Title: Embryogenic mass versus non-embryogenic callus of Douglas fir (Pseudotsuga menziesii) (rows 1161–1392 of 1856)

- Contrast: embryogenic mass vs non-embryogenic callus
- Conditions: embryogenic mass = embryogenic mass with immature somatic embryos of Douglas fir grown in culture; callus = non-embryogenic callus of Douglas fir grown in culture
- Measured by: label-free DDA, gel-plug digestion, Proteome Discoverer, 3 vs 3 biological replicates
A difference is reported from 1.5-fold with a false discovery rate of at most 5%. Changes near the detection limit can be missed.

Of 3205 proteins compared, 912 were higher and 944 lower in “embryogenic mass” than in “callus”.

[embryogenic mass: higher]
Gene or accession,Protein,Fold change,Replicates agreeing,q
PSME_00022950-RA,Uncharacterized protein isoform 1,2.6×,3/3,0.003
PSME_00047810-RA,"40S ribosomal protein S25, putative",2.6×,3/3,0.02
PSME_00015638-RA,vacuolar protein sorting-associated protein 4B-like,2.6×,3/3,0.008
PSME_00000777-RA,40S ribosomal protein S7-like,2.6×,3/3,0.0004
PSME_00031011-RA,"ribulose bisphosphate carboxylase small chain, chloroplastic-like",2.6×,3/3,0.003
PSME_00025131-RA,uncharacterized acetyltransferase At3g50280-like,2.6×,2/2,0.03
PSME_00017692-RA,vacuolar-sorting receptor 6,2.6×,3/3,0.0005
PSME_00030178-RA,uridine-cytidine kinase C,2.6×,3/3,0.01
PSME_00024504-RA,60S ribosomal protein L22-2,2.6×,3/3,0.0006
PSME_00025127-RA,spermidine synthase 1,2.6×,3/3,0.0002
PSME_00054456-RA,"proline-, glutamic acid- and leucine-rich protein 1-like",2.6×,3/3,0.001
PSME_00006586-RA,expansin A10,2.6×,3/3,0.04
PSME_00002982-RA,Uncharacterized protein L484_022390,2.6×,3/3,0.003
PSME_00023315-RA,"copper chaperone for superoxide dismutase, chloroplastic",2.6×,3/3,0.02
PSME_00022285-RA,,2.6×,3/3,0.0004
PSME_00051057-RA,albumin-2 protein,2.6×,3/3,0.01
PSME_00007725-RA,cell division cycle protein 48 homolog,2.5×,3/3,0.0002
PSME_00021289-RA,phosphoenolpyruvate carboxylase 4,2.5×,3/3,0.02
PSME_00023289-RA,dynamin-related protein 1E,2.5×,3/3,0.01
PSME_00023288-RA,serine carboxypeptidase-like 45,2.5×,3/3,0.0008
PSME_00049527-RA,eukaryotic initiation factor 4A-14,2.5×,3/3,0.0004
PSME_00003195-RA,photosystem II 44 kDa protein (chloroplast),2.5×,3/3,0.02
PSME_00000400-RA,60S ribosomal protein L21-1,2.5×,3/3,0.0009
PSME_00026098-RA,fimbrin-2,2.5×,3/3,0.009
PSME_00032385-RA,neutral alpha-glucosidase C-like,2.5×,3/3,0.02
PSME_00030982-RA,probable acyl-CoA dehydrogenase IBR3,2.5×,2/2,0.02
PSME_00039787-RA,not_annotated,2.5×,3/3,0.002
PSME_00018749-RA,LOW QUALITY PROTEIN: GMP synthase,2.5×,3/3,0.001
PSME_00028718-RA,S-adenosylmethionine synthase 2,2.5×,3/3,0.001
PSME_00007301-RA,60S ribosomal protein L35a-3-like,2.5×,3/3,0.002
PSME_00008062-RA,actin-depolymerizing factor 7-like,2.5×,3/3,0.0008
PSME_00043465-RA,"glucose-6-phosphate 1-dehydrogenase, chloroplastic-like isoform X2",2.5×,3/3,0.003
PSME_00000034-RA,Plasma membrane,2.5×,3/3,0.03
PSME_00044995-RA,activator of 90 kDa heat shock protein ATPase homolog,2.5×,3/3,0.006
PSME_00053840-RA,60S ribosomal protein L31,2.5×,3/3,0.003
PSME_00000508-RA,"elongation factor G-2, mitochondrial",2.5×,3/3,0.006
PSME_00038031-RA,proliferating cell nuclear antigen,2.5×,3/3,0.0007
PSME_00030767-RA,ras-related protein RABE1a,2.5×,3/3,0.002
PSME_00017110-RA,tRNA-dihydrouridine(47) synthase,2.5×,3/3,0.006
PSME_00020335-RA,syntaxin-22,2.5×,3/3,0.01
PSME_00012560-RA,ethanolamine-phosphate cytidylyltransferase,2.5×,3/3,0.03
PSME_00052009-RA,truncated FRIGIDA-like protein 1,2.5×,3/3,0.001
PSME_00005592-RA,26S proteasome non-ATPase regulatory subunit 6,2.5×,3/3,0.03
PSME_00001971-RA,"H(\+)-transporting atpase plant/fungi plasma membrane type, putative",2.5×,3/3,0.005
PSME_00019301-RA,DEAD-box ATP-dependent RNA helicase 8,2.5×,3/3,0.005
PSME_00018060-RA,programmed cell death protein 4-like,2.5×,3/3,0.02
PSME_00018579-RA,40S ribosomal protein S10-like,2.4×,3/3,0.02
PSME_00011984-RA,40S ribosomal protein S18 isoform X1,2.4×,3/3,0.0006
PSME_00046864-RA,cell division cycle 5-like protein,2.4×,3/3,0.02
PSME_00019307-RA,serine hydroxymethyltransferase 4,2.4×,3/3,0.02
PSME_00003364-RA,enhancer of mRNA-decapping protein 4,2.4×,3/3,0.005
PSME_00006455-RA,65-kDa microtubule-associated protein 1,2.4×,3/3,0.0007
PSME_00009108-RA,dynamin-related protein 3A,2.4×,3/3,0.004
PSME_00044770-RA,40S ribosomal protein S11 isoform X2,2.4×,3/3,0.005
PSME_00014451-RA,protein argonaute 2-like,2.4×,3/3,0.03
PSME_00037675-RA,glutathione S-transferase U17-like isoform X2,2.4×,3/3,0.04
PSME_00007809-RA,double-stranded RNA-binding protein 8-like,2.4×,3/3,0.002
PSME_00028415-RA,translational activator GCN1,2.4×,3/3,0.03
PSME_00002894-RA,symplekin,2.4×,3/3,0.002
PSME_00001016-RA,protein argonaute 10,2.4×,3/3,0.003
PSME_00056043-RA,BAHD acyltransferase DCR,2.4×,3/3,0.009
PSME_00005834-RA,"translocase of chloroplast 34, chloroplastic",2.4×,3/3,0.02
PSME_00010042-RA,antifungal protein ginkbilobin-2-like,2.4×,3/3,0.008
PSME_00003901-RA,symplekin-like isoform X3,2.4×,3/3,0.03
PSME_00004498-RA,coatomer subunit beta'-1-like isoform X1,2.4×,3/3,0.0008
PSME_00007812-RA,eukaryotic translation initiation factor 3 subunit C,2.4×,3/3,0.004
PSME_00006402-RA,putative G3BP-like protein isoform X1,2.4×,3/3,0.0006
PSME_00049017-RA,mannose-1-phosphate guanylyltransferase 1,2.4×,3/3,0.005
PSME_00007202-RA,protein BONZAI 3,2.4×,3/3,0.002
PSME_00031420-RA,protein BONZAI 1-like,2.3×,3/3,0.02
PSME_00055851-RA,SWI/SNF complex component SNF12 homolog,2.3×,3/3,0.02
PSME_00011989-RA,histone deacetylase HDT2-like,2.3×,3/3,0.0004
PSME_00017326-RA,"ATP-sulfurylase 3, chloroplastic",2.3×,3/3,0.01
PSME_00034275-RA,dnaJ protein P58IPK homolog,2.3×,3/3,0.003
PSME_00021338-RA,uninformative,2.3×,3/3,0.006
PSME_00018133-RA,phosphatidate phosphatase LPIN2-like,2.3×,3/3,0.02
PSME_00023822-RA,serine/threonine-protein kinase SAPK1 isoform X2,2.3×,3/3,0.003
PSME_00056127-RA,acetyl-CoA carboxylase beta subunit (chloroplast),2.3×,3/3,0.005
PSME_00011197-RA,ras GTPase-activating protein-binding protein 1-like,2.3×,3/3,0.0004
PSME_00046573-RA,probable pectinesterase 53,2.3×,3/3,0.0005
PSME_00019001-RA,methionine aminopeptidase 2B-like,2.3×,3/3,0.001
PSME_00050287-RA,"pyruvate dehydrogenase E1 component subunit alpha-3, chloroplastic",2.3×,3/3,0.0003
PSME_00011959-RA,ER membrane protein complex subunit 4,2.3×,3/3,0.002
PSME_00000769-RA,protein HOTHEAD-like isoform X1,2.3×,2/2,0.02
PSME_00025936-RA,"glucose-6-phosphate/phosphate translocator 2, chloroplastic-like",2.3×,3/3,0.0008
PSME_00038780-RA,"ATP-dependent zinc metalloprotease FTSH 10, mitochondrial-like",2.3×,3/3,0.002
PSME_00020382-RA,"outer envelope pore protein 16, chloroplastic",2.2×,3/3,0.002
PSME_00009567-RA,dynamin-related protein 3A,2.2×,3/3,0.004
PSME_00009589-RA,acyl-CoA-binding domain-containing protein 4-like isoform X2,2.2×,3/3,0.003
PSME_00008973-RA,,2.2×,3/3,0.0004
PSME_00028297-RA,vacuolar protein sorting-associated protein 26B,2.2×,3/3,0.001
PSME_00010814-RA,DEAD-box ATP-dependent RNA helicase 20,2.2×,3/3,0.0009
PSME_00001960-RA,CTP synthase-like isoform X2,2.2×,3/3,0.003
PSME_00023621-RA,microtubule-associated protein TORTIFOLIA1-like,2.2×,3/3,0.01
PSME_00017572-RA,splicing factor U2af large subunit A isoform X3,2.2×,3/3,0.04
PSME_00041704-RA,UDP-glycosyltransferase 74E1,2.2×,2/2,0.03
PSME_00011513-RA,polyadenylate-binding protein 2,2.2×,3/3,0.0007
PSME_00013820-RA,DEAD-box ATP-dependent RNA helicase 7,2.2×,3/3,0.03
PSME_00014883-RA,YTH domain-containing family protein 2,2.2×,3/3,0.003
PSME_00044298-RA,peroxidase 5,2.2×,3/3,0.02
PSME_00035113-RA,ELAV-like protein 1 isoform X2,2.2×,3/3,0.01
PSME_00019961-RA,Stearoy-ACP desaturase,2.2×,3/3,0.01
PSME_00025152-RA,benzyl alcohol O-benzoyltransferase,2.2×,2/2,0.04
PSME_00049036-RA,probable methyltransferase PMT3,2.2×,3/3,0.002
PSME_00024381-RA,GEM-like protein 5,2.2×,3/3,0.03
PSME_00022060-RA,UDP-glucuronic acid decarboxylase 6-like,2.2×,3/3,0.01
PSME_00016651-RA,nascent polypeptide-associated complex subunit alpha-like protein 1,2.2×,3/3,0.007
PSME_00017177-RA,dynamin-related protein 3A,2.2×,3/3,0.003
PSME_00023538-RA,,2.2×,3/3,0.003
PSME_00017410-RA,phosphoenolpyruvate carboxykinase,2.2×,3/3,0.03
PSME_00032099-RA,catalase isozyme 1-like,2.2×,3/3,0.0007
PSME_00009850-RA,transmembrane protein 214,2.2×,3/3,0.0005
PSME_00023313-RA,"copper chaperone for superoxide dismutase, chloroplastic isoform X1",2.1×,3/3,0.004
PSME_00046026-RA,laccase-7-like,2.1×,3/3,0.04
PSME_00001826-RA,GMP synthase,2.1×,3/3,0.03
PSME_00003753-RA,60S ribosomal protein L37a-like isoform X1,2.1×,3/3,0.003

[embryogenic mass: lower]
Id,Protein,Fold change,Replicates agreeing,q
PSME_00055509-RA,blue copper protein-like,2.8×,2/2,0.006
PSME_00010825-RA,"methylcrotonoyl-CoA carboxylase beta chain, mitochondrial",2.8×,3/3,0.001
PSME_00006102-RA,alpha-galactosidase isoform X3,2.8×,3/3,0.008
PSME_00049875-RA,"glucan endo-1,3-beta-glucosidase 13 isoform X1",2.8×,3/3,0.01
PSME_00027111-RA,probable xyloglucan endotransglucosylase/hydrolase protein B,2.8×,3/3,0.01
PSME_00036653-RA,ureidoglycolate hydrolase,2.8×,3/3,0.04
PSME_00028587-RA,"GDP-mannose-3',5'-epimerase",2.8×,3/3,0.0004
PSME_00044960-RA,4-hydroxyphenylpyruvate dioxygenase,2.8×,3/3,0.004
PSME_00021059-RA,"glucose-6-phosphate isomerase 1, chloroplastic",2.8×,3/3,0.0002
PSME_00000598-RA,putative protease Do-like 14,2.8×,3/3,0.001
PSME_00006131-RA,V(D)J recombination-activating protein 2 isoform 3,2.7×,2/2,0.006
PSME_00005341-RA,chaperone protein ClpB1,2.7×,3/3,0.05
PSME_00039667-RA,Uncharacterized protein TCM_010459,2.7×,3/3,0.003
PSME_00020934-RA,hydroxyacylglutathione hydrolase cytoplasmic,2.7×,3/3,0.002
PSME_00010289-RA,succinate dehydrogenase,2.7×,3/3,0.0002
PSME_00033945-RA,aspartic proteinase nepenthesin-2,2.7×,2/2,0.05
PSME_00012872-RA,Copper ion binding isoform 1,2.7×,3/3,0.002
PSME_00013611-RA,"probable fructokinase-6, chloroplastic",2.7×,3/3,0.004
PSME_00007411-RA,14 kDa zinc-binding protein,2.7×,3/3,0.002
PSME_00012705-RA,18.1 kDa class I heat shock protein-like,2.7×,3/3,0.02
PSME_00001927-RA,alanine aminotransferase 2,2.7×,3/3,0.001
PSME_00050271-RA,"pyruvate kinase, cytosolic isozyme",2.7×,3/3,0.0001
PSME_00055648-RA,"small heat shock protein, chloroplastic-like",2.7×,2/2,0.03
PSME_00025735-RA,"50S ribosomal protein L11, chloroplastic isoform X2",2.7×,2/2,0.04
PSME_00020935-RA,hydroxyacylglutathione hydrolase cytoplasmic,2.7×,3/3,0.0002
PSME_00031612-RA,uninformative,2.7×,3/3,0.0004
PSME_00012511-RA,"NAD-dependent malic enzyme 62 kDa isoform, mitochondrial-like",2.7×,3/3,0.001
PSME_00021429-RA,"dihydroxy-acid dehydratase, chloroplastic",2.7×,3/3,0.0008
PSME_00047600-RA,"glucan endo-1,3-beta-glucosidase 3 isoform X2",2.7×,3/3,0.0005
PSME_00033199-RA,Peroxidase 12,2.7×,2/2,0.03
PSME_00011464-RA,mitogen-activated protein kinase 1-like,2.7×,3/3,0.004
PSME_00030932-RA,probable serine/threonine-protein kinase At5g41260,2.7×,3/3,0.003
PSME_00008851-RA,endoglucanase 6,2.7×,3/3,0.01
PSME_00014376-RA,UDP-glycosyltransferase 86A2,2.6×,2/2,0.02
PSME_00017673-RA,serine racemase,2.6×,3/3,0.003
PSME_00006654-RA,"3-ketoacyl-CoA thiolase 2, peroxisomal",2.6×,3/3,0.04
PSME_00005581-RA,probable galactinol--sucrose galactosyltransferase 2,2.6×,3/3,0.001
PSME_00017189-RA,"alpha-galactosidase/alpha-n-acetylgalactosaminidase, putative",2.6×,3/3,0.0005
PSME_00048785-RA,WW domain-containing protein C11B10.08 isoform X3,2.6×,3/3,0.01
PSME_00045033-RA,tubulin alpha-3 chain-like,2.6×,3/3,0.001
PSME_00025367-RA,"succinate dehydrogenase subunit 5, mitochondrial",2.6×,3/3,0.002
PSME_00018188-RA,"pyruvate dehydrogenase (acetyl-transferring) kinase, mitochondrial",2.6×,3/3,0.008
PSME_00053452-RA,"pyruvate kinase, cytosolic isozyme",2.6×,3/3,0.0004
PSME_00025997-RA,peptide methionine sulfoxide reductase B5-like isoform X1,2.6×,3/3,0.003
PSME_00049267-RA,"allene oxide synthase, chloroplastic-like",2.6×,3/3,0.004
PSME_00050402-RA,2-methylene-furan-3-one reductase,2.6×,3/3,0.03
PSME_00021428-RA,"putative dihydroxy-acid dehydratase, mitochondrial",2.6×,3/3,0.0004
PSME_00047769-RA,glyoxylate/succinic semialdehyde reductase 1,2.6×,3/3,0.0007
PSME_00007528-RA,universal stress protein A-like protein,2.6×,3/3,0.008
PSME_00011955-RA,enolase 2,2.6×,3/3,8e-05
PSME_00019729-RA,cytosolic aldehyde dehydrogenase,2.5×,3/3,0.01
PSME_00022398-RA,"cysteine desulfurase 2, chloroplastic",2.5×,3/3,0.0009
PSME_00033711-RA,"triosephosphate isomerase, chloroplastic",2.5×,3/3,0.0001
PSME_00000880-RA,Succinate dehydrogenase 5,2.5×,3/3,0.001
PSME_00001062-RA,"aspartate carbamoyltransferase, chloroplastic",2.5×,3/3,0.003
PSME_00047624-RA,"dihydrolipoyllysine-residue acetyltransferase component 1 of pyruvate dehydrogenase complex, mitochondrial isoform X1",2.5×,3/3,0.0005
PSME_00025544-RA,putative glucose-6-phosphate 1-epimerase,2.5×,3/3,0.0005
PSME_00033063-RA,tetrahydrocannabinolic acid synthase-like,2.5×,3/3,0.02
PSME_00013241-RA,ATP-dependent 6-phosphofructokinase 3-like,2.5×,3/3,0.02
PSME_00029555-RA,folic acid synthesis protein fol1-like isoform X3,2.5×,3/3,0.002
PSME_00032877-RA,probable aldo-keto reductase 1 isoform X2,2.5×,3/3,0.003
PSME_00025791-RA,"triosephosphate isomerase, chloroplastic",2.5×,3/3,0.0002
PSME_00021602-RA,17.1 kDa class II heat shock protein,2.5×,3/3,0.009
PSME_00000124-RA,CCR4-NOT transcription complex subunit 10-B-like,2.5×,3/3,0.002
PSME_00021431-RA,macrophage migration inhibitory factor isoform X1,2.5×,2/2,0.03
PSME_00026233-RA,"1,4-dihydroxy-2-naphthoyl-CoA thioesterase 1-like",2.5×,3/3,0.0007
PSME_00032984-RA,serine carboxypeptidase-like 27,2.5×,3/3,0.004
PSME_00041249-RA,not_annotated,2.5×,3/3,0.007
PSME_00046769-RA,urease,2.5×,3/3,0.001
PSME_00041350-RA,"glyoxylate/succinic semialdehyde reductase 2, chloroplastic",2.5×,3/3,0.002
PSME_00052948-RA,"2-isopropylmalate synthase 2, chloroplastic",2.5×,3/3,0.0007
PSME_00004982-RA,beta-glucosidase 24-like,2.5×,3/3,0.04
PSME_00027907-RA,elongation factor P-like,2.5×,3/3,0.0006
PSME_00005538-RA,histone H2AX-like,2.5×,2/2,0.01
PSME_00033818-RA,monocopper oxidase-like protein SKU5,2.5×,3/3,0.01
PSME_00048787-RA,peroxidase 40,2.5×,3/3,0.01
PSME_00027089-RA,"dihydrolipoyllysine-residue succinyltransferase component of 2-oxoglutarate dehydrogenase complex 2, mitochondrial-like",2.4×,3/3,0.003
PSME_00002639-RA,lactoylglutathione lyase,2.4×,3/3,0.003
PSME_00007668-RA,S-formylglutathione hydrolase,2.4×,3/3,0.0003
PSME_00016525-RA,galactokinase,2.4×,3/3,0.0003
PSME_00001415-RA,"argininosuccinate lyase, chloroplastic",2.4×,3/3,0.003
PSME_00005258-RA,enolase,2.4×,3/3,0.005
PSME_00035611-RA,"phosphoglucomutase, putative",2.4×,3/3,0.0002
PSME_00016870-RA,xylose isomerase-like,2.4×,3/3,0.001
PSME_00008320-RA,probable pectinesterase/pectinesterase inhibitor 51,2.4×,2/2,0.005
PSME_00000091-RA,"dihydrolipoyl dehydrogenase, mitochondrial-like",2.4×,3/3,0.0001
PSME_00042998-RA,ankyrin repeat and SAM domain-containing protein 6 isoform X1,2.4×,3/3,0.02
PSME_00020858-RA,Sar1-family small GTPase,2.4×,3/3,0.002
PSME_00015718-RA,"3-isopropylmalate dehydrogenase 2, chloroplastic",2.4×,3/3,0.008
PSME_00009637-RA,glutathione S-transferase F10-like,2.4×,3/3,0.005
PSME_00055102-RA,probable S-adenosylmethionine-dependent methyltransferase At5g38100,2.4×,3/3,0.02
PSME_00024378-RA,proteasome subunit alpha type-6,2.4×,3/3,0.001
PSME_00015720-RA,peroxisomal membrane protein 11C-like,2.4×,3/3,0.002
PSME_00009881-RA,"glucose-6-phosphate 1-dehydrogenase, cytoplasmic isoform",2.4×,3/3,0.0004
PSME_00003831-RA,formin-1 isoform X1,2.4×,3/3,0.003
PSME_00027953-RA,CLP protease proteolytic subunit 2,2.4×,3/3,0.007
PSME_00005179-RA,beta-glucosidase 44-like,2.4×,3/3,0.03
PSME_00019474-RA,protein WEAK CHLOROPLAST MOVEMENT UNDER BLUE LIGHT 1-like,2.3×,3/3,0.003
PSME_00000833-RA,villin-4,2.3×,3/3,0.04
PSME_00000001-RA,Superoxide dismutase,2.3×,3/3,0.0005
PSME_00022827-RA,"omega-amidase,chloroplastic-like isoform X1",2.3×,3/3,0.0005
PSME_00030822-RA,peptide-N4-(N-acetyl-beta-glucosaminyl)asparagine amidase A-like isoform X2,2.3×,3/3,0.01
PSME_00013870-RA,"probable hydroxyacylglutathione hydrolase 2, chloroplast-like",2.3×,3/3,0.01
PSME_00041395-RA,,2.3×,3/3,0.008
PSME_00002552-RA,universal stress protein A-like protein,2.3×,3/3,0.0007
PSME_00036809-RA,"nucleoside diphosphate kinase 2, chloroplastic",2.3×,3/3,0.0006
PSME_00032969-RA,GEM-like 1,2.3×,3/3,0.001
PSME_00001582-RA,succinyl-CoA ligase,2.3×,3/3,0.0002
PSME_00006031-RA,"methylcrotonoyl-CoA carboxylase subunit alpha, mitochondrial-like",2.3×,3/3,0.002
PSME_00031342-RA,probable aldo-keto reductase 1-like,2.3×,3/3,0.02
PSME_00016743-RA,"alpha-1,4 glucan phosphorylase L-2 isozyme, chloroplastic/amyloplastic",2.3×,3/3,0.002
PSME_00000946-RA,"4-hydroxy-3-methylbut-2-en-1-yl diphosphate synthase, chloroplastic",2.3×,3/3,0.01
PSME_00025895-RA,probable LRR receptor-like serine/threonine-protein kinase At5g59680,2.3×,3/3,0.03
PSME_00016742-RA,"alpha-1,4 glucan phosphorylase L isozyme, chloroplastic/amyloplastic",2.3×,3/3,0.0006
PSME_00002465-RA,acetylornithine deacetylase-like,2.3×,3/3,0.0007
PSME_00001581-RA,V-type proton ATPase subunit H,2.3×,3/3,0.005